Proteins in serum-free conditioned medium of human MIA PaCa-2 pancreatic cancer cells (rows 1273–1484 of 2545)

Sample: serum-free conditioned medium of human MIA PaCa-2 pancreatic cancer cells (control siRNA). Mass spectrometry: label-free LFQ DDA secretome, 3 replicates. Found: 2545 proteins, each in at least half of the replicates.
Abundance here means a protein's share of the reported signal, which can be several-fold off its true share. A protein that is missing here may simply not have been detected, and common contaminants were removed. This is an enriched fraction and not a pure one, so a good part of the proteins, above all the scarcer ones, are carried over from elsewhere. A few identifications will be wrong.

EIF4E (Eukaryotic translation initiation factor 4E): 50 ppm, known location: cytoplasm and p-body; CFDP1 (Craniofacial development protein 1): 49 ppm, known location: chromosome and centromere; ZNF207 (BUB3-interacting and GLEBS motif-containing protein ZNF207): 49 ppm, known location: nucleus and chromosome; VTA1 (Vacuolar protein sorting-associated protein VTA1 homolog): 49 ppm, known location: cytoplasm and endosome membrane; CD59 (CD59 glycoprotein): 49 ppm, known location: cell membrane and secreted; AP3D1 (AP-3 complex subunit delta-1): 49 ppm, known location: cytoplasm and Golgi; PSMD10 (26S proteasome non-ATPase regulatory subunit 10): 49 ppm, known location: cytoplasm and nucleus; MELTF (Melanotransferrin): 49 ppm, known location: cell membrane; SMU1 (WD40 repeat-containing protein SMU1): 49 ppm, known location: cytoplasm and nucleus; RAE1 (mRNA export factor RAE1): 49 ppm, known location: cytoplasm and nucleus.
BAG3 (BAG family molecular chaperone regulator 3): 49 ppm, known location: nucleus and cytoplasm; SRRM1 (Serine/arginine repetitive matrix protein 1): 49 ppm, known location: nucleus; UFD1 (Ubiquitin recognition factor in ER-associated degradation protein 1): 49 ppm, known location: nucleus and cytoplasm; HPCAL1 (Hippocalcin-like protein 1): 49 ppm, known location: membrane; LAMP1 (Lysosome-associated membrane glycoprotein 1): 49 ppm, known location: lysosome and endosome membrane; ACYP1 (Acylphosphatase-1): 48 ppm; SRP68 (Signal recognition particle subunit SRP68): 48 ppm, known location: cytoplasm and nucleus; SLC38A10 (Solute carrier family 38 member 10): 48 ppm, known location: membrane; RAB14 (Ras-related protein Rab-14): 48 ppm, known location: recycling endosome and early endosome membrane; ZC3H15 (Zinc finger CCCH domain-containing protein 15): 48 ppm, known location: cytoplasm and nucleus.
S100A2 (Protein S100-A2): 48 ppm; NOMO1/NOMO3/NOMO2 (BOS complex subunit NOMO1): 48 ppm, known location: endoplasmic reticulum; UFC1 (Ubiquitin-fold modifier-conjugating enzyme 1): 48 ppm; LRP8 (Low-density lipoprotein receptor-related protein 8): 48 ppm, known location: cell membrane and secreted; XRCC4 (DNA repair protein XRCC4): 48 ppm, known location: nucleus and chromosome; RPL9 (Large ribosomal subunit protein uL6): 48 ppm, known location: cytoplasm; NOP16 (Nucleolar protein 16): 47 ppm, known location: nucleus and nucleolus; SYAP1 (Synapse-associated protein 1): 47 ppm, known location: cytoplasm and perinuclear region; DKC1 (H/ACA ribonucleoprotein complex subunit DKC1): 47 ppm, known location: nucleus and nucleolus; NIF3L1 (NIF3-like protein 1): 47 ppm, known location: cytoplasm and nucleus.
AP3B1 (AP-3 complex subunit beta-1): 47 ppm, known location: cytoplasmic vesicle and clathrin-coated vesicle membrane; DNTTIP2 (Deoxynucleotidyltransferase terminal-interacting protein 2): 47 ppm, known location: nucleus and nucleolus; CBR3 (Carbonyl reductase [NADPH] 3): 47 ppm, known location: cytoplasm; PPAT (Amidophosphoribosyltransferase): 47 ppm; UGDH (UDP-glucose 6-dehydrogenase): 47 ppm; MGAT5 (Alpha-1,6-mannosylglycoprotein 6-beta-N-acetylglucosaminyltransferase A): 47 ppm, known location: Golgi and secreted; SRSF11 (Serine/arginine-rich splicing factor 11): 47 ppm, known location: nucleus; STAT1 (Signal transducer and activator of transcription 1-alpha/beta): 46 ppm, known location: cytoplasm and nucleus; DNAAF5 (Dynein axonemal assembly factor 5): 46 ppm, known location: cytoplasm and dynein axonemal particle; CD46 (Membrane cofactor protein): 46 ppm, known location: cytoplasmic vesicle and secretory vesicle.
NECTIN2 (Nectin-2): 46 ppm, known location: cell membrane; UMPS (Uridine 5'-monophosphate synthase): 46 ppm; DNM2 (Dynamin-2): 46 ppm, known location: cytoplasm and cytoskeleton; CTH (Cystathionine gamma-lyase): 46 ppm, known location: cytoplasm; PFDN4 (Prefoldin subunit 4): 46 ppm, known location: nucleus and cytoplasm; DNPH1 (5-hydroxymethyl-dUMP N-hydrolase): 46 ppm, known location: cytoplasm and nucleus; RBM10 (RNA-binding protein 10): 46 ppm, known location: nucleus; TXNDC12 (Thioredoxin domain-containing protein 12): 45 ppm, known location: endoplasmic reticulum; PPIE (Peptidyl-prolyl cis-trans isomerase E): 45 ppm, known location: nucleus; MINPP1 (Multiple inositol polyphosphate phosphatase 1): 45 ppm, known location: endoplasmic reticulum and secreted.
DLD (Dihydrolipoyl dehydrogenase, mitochondrial): 45 ppm, known location: mitochondrion and nucleus; TGFBI (Transforming growth factor-beta-induced protein ig-h3): 45 ppm, known location: secreted and extracellular space; HUWE1 (E3 ubiquitin-protein ligase HUWE1): 45 ppm, known location: cytoplasm and nucleus; RPL34 (Large ribosomal subunit protein eL34): 45 ppm, known location: cytoplasm and cytosol; DIAPH1 (Protein diaphanous homolog 1): 45 ppm, known location: cell membrane and cell projection; GSTT2B/GSTT2 (Glutathione S-transferase theta-2B): 44 ppm, known location: cytoplasm and cytosol; FSTL3 (Follistatin-related protein 3): 44 ppm, known location: secreted and nucleus; RPL27A (Large ribosomal subunit protein uL15): 44 ppm, known location: cytoplasm; ADPRS (ADP-ribosylhydrolase ARH3): 44 ppm, known location: nucleus and cytoplasm; IMPA1 (Inositol monophosphatase 1): 44 ppm, known location: cytoplasm.
RPE (Ribulose-phosphate 3-epimerase): 44 ppm; IGFBP5 (Insulin-like growth factor-binding protein 5): 44 ppm, known location: secreted and cytoplasm; RPL28 (Large ribosomal subunit protein eL28): 44 ppm, known location: cytoplasm; DPH5 (Diphthine methyl ester synthase): 44 ppm; C9orf78 (Splicing factor C9orf78): 44 ppm, known location: nucleus and chromosome; PPP1R14B (Protein phosphatase 1 regulatory subunit 14B): 44 ppm, known location: cytoplasm; RPL35 (Large ribosomal subunit protein uL29): 44 ppm, known location: cytoplasm; USP39 (Ubiquitin carboxyl-terminal hydrolase 39): 43 ppm, known location: nucleus; CSNK2A1/CSNK2A3 (Casein kinase II subunit alpha): 43 ppm, known location: nucleus; CMBL (Carboxymethylenebutenolidase homolog): 43 ppm, known location: cytoplasm and cytosol.
TMA7/TMA7B (Translation machinery-associated protein 7): 43 ppm; RPS15A (40S ribosomal protein S15a): 43 ppm; MCTS1/MCTS2 (Malignant T-cell-amplified sequence 1): 43 ppm, known location: cytoplasm; RAD23A (UV excision repair protein RAD23 homolog A): 43 ppm, known location: nucleus; DYNLT1 (Dynein light chain Tctex-type 1): 43 ppm, known location: Golgi and cytoplasm; HSPA14 (Heat shock 70 kDa protein 14): 43 ppm, known location: cytoplasm and cytosol; SMNDC1 (Survival of motor neuron-related-splicing factor 30): 43 ppm, known location: nucleus and cajal body; FAF1 (FAS-associated factor 1): 42 ppm, known location: nucleus; DNAJC2 (DnaJ homolog subfamily C member 2): 42 ppm, known location: nucleus and cytoplasm; RPL22 (Large ribosomal subunit protein eL22): 42 ppm, known location: cytoplasm.
SAP18 (Histone deacetylase complex subunit SAP18): 42 ppm, known location: nucleus and cytoplasm; MFGE8 (Lactadherin): 42 ppm, known location: membrane and secreted; ANG (Angiogenin): 42 ppm, known location: secreted and nucleus; EXOSC5 (Exosome complex component RRP46): 42 ppm, known location: nucleus and nucleolus; TPD52 (Tumor protein D52): 42 ppm; POFUT1 (GDP-fucose protein O-fucosyltransferase 1): 42 ppm, known location: endoplasmic reticulum; ARMT1 (Damage-control phosphatase ARMT1): 42 ppm; FKBP5 (Peptidyl-prolyl cis-trans isomerase FKBP5): 42 ppm, known location: cytoplasm and nucleus; IRGQ (Immunity-related GTPase family Q protein): 42 ppm, known location: lysosome and cytoplasmic vesicle; GTF2F2 (General transcription factor IIF subunit 2): 42 ppm, known location: nucleus.
CCDC43 (Coiled-coil domain-containing protein 43): 42 ppm; PPP1R12A (Protein phosphatase 1 regulatory subunit 12A): 42 ppm, known location: cytoplasm and cytoskeleton; DPY30 (Protein dpy-30 homolog): 42 ppm, known location: nucleus and Golgi; GPRIN1 (G protein-regulated inducer of neurite outgrowth 1): 42 ppm, seen in 2 of 3, known location: cell membrane and cell projection; APRT (Adenine phosphoribosyltransferase): 42 ppm, known location: cytoplasm; SEC23IP (SEC23-interacting protein): 41 ppm, known location: cytoplasmic vesicle and copii-coated vesicle membrane; RPL10 (Large ribosomal subunit protein uL16): 41 ppm, known location: cytoplasm; PLAA (Phospholipase A-2-activating protein): 41 ppm, known location: nucleus and cytoplasm; ACY1: 41 ppm; PCDHGC3 (Protocadherin gamma-C3): 41 ppm, known location: cell membrane.
TCEAL4 (Transcription elongation factor A protein-like 4): 41 ppm, known location: nucleus; ANXA6 (Annexin A6): 41 ppm, known location: cytoplasm and melanosome; ADAR (Double-stranded RNA-specific adenosine deaminase): 41 ppm, known location: cytoplasm and nucleus; UBXN7 (UBX domain-containing protein 7): 41 ppm, known location: nucleus; AHCYL1/AHCYL2 (S-adenosylhomocysteine hydrolase-like protein 1): 41 ppm, known location: endoplasmic reticulum and cytoplasm; CGREF1 (Cell growth regulator with EF hand domain protein 1): 41 ppm, known location: secreted; SMC4 (Structural maintenance of chromosomes protein 4): 41 ppm, known location: nucleus and cytoplasm; ACP1 (Low molecular weight phosphotyrosine protein phosphatase): 40 ppm, known location: cytoplasm; RBM39 (RNA-binding protein 39): 40 ppm, known location: nucleus; SCPEP1 (Retinoid-inducible serine carboxypeptidase): 40 ppm, known location: secreted.
MSH6 (DNA mismatch repair protein Msh6): 40 ppm, known location: nucleus and chromosome; UBLCP1 (Ubiquitin-like domain-containing CTD phosphatase 1): 40 ppm, known location: nucleus; CPSF2 (Cleavage and polyadenylation specificity factor subunit 2): 40 ppm, known location: nucleus; MEMO1 (Protein MEMO1): 40 ppm; PURB (Transcriptional regulator protein Pur-beta): 40 ppm, known location: nucleus; LMAN1 (Protein ERGIC-53): 40 ppm, known location: endoplasmic reticulum and Golgi; UBFD1 (Ubiquitin domain-containing protein UBFD1): 40 ppm; EFNA1 (Ephrin-A1): 40 ppm, known location: cell membrane and secreted; SHH (Sonic hedgehog protein): 40 ppm, known location: endoplasmic reticulum and Golgi; TBC1D13 (TBC1 domain family member 13): 40 ppm, known location: membrane and cytoplasm.
MYL1/MYL3 (Myosin light chain 1/3, skeletal muscle isoform): 40 ppm; NUDT1 (Oxidized purine nucleoside triphosphate hydrolase): 40 ppm, known location: cytoplasm and cytosol; SRSF10 (Serine/arginine-rich splicing factor 10): 40 ppm, known location: nucleus and cytoplasm; CTBP1 (C-terminal-binding protein 1): 40 ppm, known location: cytoplasm and nucleus; AP2M1 (AP-2 complex subunit mu): 40 ppm, known location: cell membrane and membrane; BID (BH3-interacting domain death agonist): 39 ppm, known location: cytoplasm and mitochondrion; NUDCD1 (NudC domain-containing protein 1): 39 ppm, known location: cytoplasm and nucleus; PPWD1 (Peptidylprolyl isomerase domain and WD repeat-containing protein 1): 39 ppm, known location: nucleus; RAP1GDS1 (Rap1 GTPase-GDP dissociation stimulator 1): 39 ppm, known location: cytoplasm and cytosol; CLEC3B (Tetranectin): 39 ppm, known location: secreted.
LAMB1 (Laminin subunit beta-1): 39 ppm, known location: secreted and extracellular space; BCL2L13 (Bcl-2-like protein 13): 39 ppm, known location: mitochondrion and nucleus; REXO2 (Oligoribonuclease, mitochondrial): 39 ppm, known location: mitochondrion and cytoplasm; OAF (Out at first protein homolog): 39 ppm; HOOK3 (Protein Hook homolog 3): 39 ppm, known location: cytoplasm and cytoskeleton; GNPNAT1 (Glucosamine 6-phosphate N-acetyltransferase): 39 ppm, known location: Golgi and endosome membrane; B4GALT3 (Beta-1,4-galactosyltransferase 3): 39 ppm, known location: Golgi; IPO11 (Importin-11): 38 ppm, known location: cytoplasm and nucleus; IGF2 (Insulin-like growth factor 2): 38 ppm, known location: secreted; PTGR1 (Prostaglandin reductase 1): 38 ppm, known location: cytoplasm.
TPX2 (Targeting protein for Xklp2): 38 ppm, known location: nucleus and cytoplasm; STK24 (Serine/threonine-protein kinase 24): 38 ppm, known location: cytoplasm and nucleus; NUFIP2 (FMR1-interacting protein NUFIP2): 38 ppm, known location: nucleus and cytoplasm; SEC22B (Vesicle-trafficking protein SEC22b): 38 ppm, known location: endoplasmic reticulum and Golgi; TXNDC9 (Thioredoxin domain-containing protein 9): 38 ppm, known location: cytoplasm and nucleus; B3GAT3 (Galactosylgalactosylxylosylprotein 3-beta-glucuronosyltransferase 3): 38 ppm, known location: Golgi; RCN2 (Reticulocalbin-2): 38 ppm, known location: endoplasmic reticulum; PHAX (Phosphorylated adapter RNA export protein): 38 ppm, known location: nucleus and nucleoplasm; CRTAP (Cartilage-associated protein): 38 ppm, known location: secreted and extracellular space; NOSIP (Nitric oxide synthase-interacting protein): 38 ppm, known location: cytoplasm and nucleus.
IMMT (MICOS complex subunit MIC60): 37 ppm, known location: mitochondrion; PDLIM1 (PDZ and LIM domain protein 1): 37 ppm, known location: cytoplasm and cytoskeleton; SCFD1 (Sec1 family domain-containing protein 1): 37 ppm, known location: cytoplasm and endoplasmic reticulum; POLE3 (DNA polymerase epsilon subunit 3): 37 ppm, known location: nucleus; ELAC2 (Zinc phosphodiesterase ELAC protein 2): 37 ppm, known location: mitochondrion and nucleus; DOCK11 (Dedicator of cytokinesis protein 11): 37 ppm; NUP93 (Nuclear pore complex protein Nup93): 37 ppm, known location: nucleus and nuclear pore complex; TRIM25 (E3 ubiquitin/ISG15 ligase TRIM25): 37 ppm, known location: cytoplasm and stress granule; PURA (Transcriptional activator protein Pur-alpha): 37 ppm, known location: nucleus; DUSP3 (Dual specificity protein phosphatase 3): 37 ppm, known location: nucleus and cytoplasm.
AK6 (Adenylate kinase isoenzyme 6): 37 ppm, known location: cytoplasm and nucleus; PRPF40A (Pre-mRNA-processing factor 40 homolog A): 37 ppm, known location: nucleus; SSU72 (RNA polymerase II subunit A C-terminal domain phosphatase SSU72): 36 ppm, known location: nucleus and cytoplasm; SF3A2 (Splicing factor 3A subunit 2): 36 ppm, known location: nucleus; TBCE (Tubulin-specific chaperone E): 36 ppm, known location: cytoplasm and cytoskeleton; OS9 (Protein OS-9): 36 ppm, known location: endoplasmic reticulum; PPP4R2 (Serine/threonine-protein phosphatase 4 regulatory subunit 2): 36 ppm, known location: cytoplasm and cytoskeleton; POLR2D (DNA-directed RNA polymerase II subunit RPB4): 36 ppm, known location: nucleus; PRKAR1A (cAMP-dependent protein kinase type I-alpha regulatory subunit): 36 ppm, known location: cell membrane; NCOA5 (Nuclear receptor coactivator 5): 36 ppm, known location: nucleus.
KIF4A (Chromosome-associated kinesin KIF4A): 36 ppm, known location: nucleus and cytoplasm; CD2BP2 (CD2 antigen cytoplasmic tail-binding protein 2): 36 ppm, known location: cytoplasm and nucleus; GAPVD1 (GTPase-activating protein and VPS9 domain-containing protein 1): 36 ppm, known location: membrane and endosome; BAG2 (BAG family molecular chaperone regulator 2): 36 ppm; RALY (RNA-binding protein Raly): 36 ppm, known location: nucleus; GFUS (GDP-L-fucose synthase): 36 ppm; LRPAP1 (Alpha-2-macroglobulin receptor-associated protein): 36 ppm, known location: rough endoplasmic reticulum lumen and endoplasmic reticulum; UBXN1 (UBX domain-containing protein 1): 35 ppm, known location: cytoplasm; NUP50 (Nuclear pore complex protein Nup50): 35 ppm, known location: nucleus and nuclear pore complex; CAPN1 (Calpain-1 catalytic subunit): 35 ppm, known location: cytoplasm and cell membrane.
NUDCD3 (NudC domain-containing protein 3): 35 ppm; RBM4/RBM4B (RNA-binding protein 4): 35 ppm, known location: nucleus and nucleolus; RPL36 (Large ribosomal subunit protein eL36): 35 ppm, known location: cytoplasm and cytosol; SNW1 (SNW domain-containing protein 1): 35 ppm, known location: nucleus; CRIP2 (Cysteine-rich protein 2): 35 ppm; CIRBP (Cold-inducible RNA-binding protein): 35 ppm, known location: nucleus and nucleoplasm; PUDP (Pseudouridine-5'-phosphatase): 35 ppm; UBE2V2 (Ubiquitin-conjugating enzyme E2 variant 2): 35 ppm; RPL36AL/RPL36A (Ribosomal protein eL42-like): 35 ppm, known location: cytoplasm; TACC3 (Transforming acidic coiled-coil-containing protein 3): 35 ppm, known location: cytoplasm and cytoskeleton.
NAA25 (N-alpha-acetyltransferase 25, NatB auxiliary subunit): 35 ppm, known location: cytoplasm; WDR26 (WD repeat-containing protein 26): 35 ppm, known location: cytoplasm and nucleus; VPS4B (Vacuolar protein sorting-associated protein 4B): 35 ppm, known location: late endosome membrane; EXOSC9 (Exosome complex component RRP45): 35 ppm, known location: cytoplasm and nucleus; DAZAP1 (DAZ-associated protein 1): 34 ppm, known location: cytoplasm and nucleus; SRSF5 (Serine/arginine-rich splicing factor 5): 34 ppm, known location: nucleus; MYOF (Myoferlin): 34 ppm, known location: cell membrane and nucleus; PCOLCE2 (Procollagen C-endopeptidase enhancer 2): 34 ppm, known location: secreted; HNRNPUL2 (Heterogeneous nuclear ribonucleoprotein U-like protein 2): 34 ppm, known location: nucleus; SRA1 (Steroid receptor RNA activator 1): 34 ppm, known location: nucleus and cytoplasm.
ADISSP (Adipose-secreted signaling protein): 34 ppm, known location: secreted; DTD1 (D-aminoacyl-tRNA deacylase 1): 34 ppm, known location: nucleus and cytoplasm; RPL17 (Large ribosomal subunit protein uL22): 33 ppm, known location: cytoplasm; HGS (Hepatocyte growth factor-regulated tyrosine kinase substrate): 33 ppm, known location: cytoplasm and early endosome membrane; CHCHD2/CHCHD2P9 (Coiled-coil-helix-coiled-coil-helix domain-containing protein 2): 33 ppm, known location: nucleus and mitochondrion; MMP11 (Stromelysin-3): 33 ppm, known location: secreted and extracellular space; ZPR1 (Zinc finger protein ZPR1): 33 ppm, known location: nucleus and nucleolus; PLRG1 (Pleiotropic regulator 1): 33 ppm, known location: nucleus; ALDH16A1 (Aldehyde dehydrogenase family 16 member A1): 33 ppm; CIAO1 (Probable cytosolic iron-sulfur protein assembly protein CIAO1): 33 ppm, known location: cytoplasm.
FAF2 (FAS-associated factor 2): 33 ppm, known location: cytoplasm and lipid droplet; GFPT1 (Glutamine--fructose-6-phosphate aminotransferase [isomerizing] 1): 33 ppm.